psmd4b (26S proteasome non-ATPase regulatory subunit 4) in Danio rerio [Q561Y1]

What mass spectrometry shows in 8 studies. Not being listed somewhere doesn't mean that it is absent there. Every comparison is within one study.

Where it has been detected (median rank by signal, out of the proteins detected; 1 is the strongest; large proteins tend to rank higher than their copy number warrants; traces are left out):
* embryo  rank 750 of 3800 (1 study)
* liver  rank 960 of 5200 (1 study)
* endothelial cells  rank 890 of 2000 (1 study)
* sperm  rank 1400 of 4700 (1 study)
* PAC2 cells  rank 1600 of 6400 (1 study)
* larval trunk  rank 1800 of 5700 (1 study)
* ventricle  rank 1700 of 5000 (1 study)
* atrium  rank 1800 of 5300 (1 study)

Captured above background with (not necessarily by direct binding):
* AHA-labeled (4 mM, 48 h) vs unlabeled control — BONCAT (DBCO-agarose click) pull-downs from whole zebrafish larvae — 6.4x (n=3)